# RNF223 – RING finger protein 223 in Homo sapiens [E7ERA6]

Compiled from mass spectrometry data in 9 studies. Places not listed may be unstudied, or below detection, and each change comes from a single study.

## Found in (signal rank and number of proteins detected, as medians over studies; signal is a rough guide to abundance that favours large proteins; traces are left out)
- MCF7 cells: rank 4600 of 8000 (3 studies, 3700 to 5400)

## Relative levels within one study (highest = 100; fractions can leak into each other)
- HCC1954 cells 100, HCC1937 cells 96, MCF7 cells 88, LCC2 cells 75, down to BT-549 cells 32

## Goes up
- human Calu-3 lung adenocarcinoma cells; ancestral SARS-CoV-2 (7 days) vs UV-inactivated ancestral virus: 1.4× (n=3)
- human Calu-3 lung adenocarcinoma cells; ancestral SARS-CoV-2 (7 days) vs not infected: 1.4× (n=3)
- human Calu-3 lung adenocarcinoma cells; alpha variant SARS-CoV-2 (7 days) vs not infected: 1.7× (n=3)
- human PaTu-8902 pancreatic cancer cells; 500 nM brequinar (7 days) vs DMSO: 1.4× (n=3)
- human PaTu-8902 pancreatic cancer cells; 5 uM brequinar (7 days) vs DMSO: 1.8× (n=3)
- human PC3 cells; compound T (48 h) vs DMSO: 2.5× (n=3)

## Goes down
- human MCF7 breast cancer cells; tamoxifen-resistant (TAMR) cells with 4-hydroxytamoxifen vs parental cells in normal medium: 3.6× (n=3)
- human MCF7 breast cancer cells; long-term estrogen deprivation vs parental regular medium: 6.7× (n=3)

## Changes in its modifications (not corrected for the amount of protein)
- S33 phosphorylation (E7ERA6): human SW837 colorectal cancer cells; MRTX1257 (24 h) vs DMSO: 1.4× higher (n=4)
- T39 phosphorylation (E7ERA6): human SW837 colorectal cancer cells; MRTX1257 (24 h) vs DMSO: 1.4× higher (n=4)